# Streptococcus pneumoniae fabK, Trans-2-enoyl-ACP reductase II

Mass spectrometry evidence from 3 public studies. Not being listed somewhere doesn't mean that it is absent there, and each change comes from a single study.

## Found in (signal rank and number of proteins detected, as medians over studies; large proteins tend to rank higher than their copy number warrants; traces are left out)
  cultured cells: #120 of 1200 (2 studies, 100 to 130)

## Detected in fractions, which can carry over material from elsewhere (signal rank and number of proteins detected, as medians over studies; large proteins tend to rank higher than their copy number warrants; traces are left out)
  cultured cells, extracellular vesicles: #200 of 660 (1 study)

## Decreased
  SPD_0839 overexpression vs empty plasmid control [Streptococcus pneumoniae serotype 2 strain D39 cells]: 1.7-fold (n=3)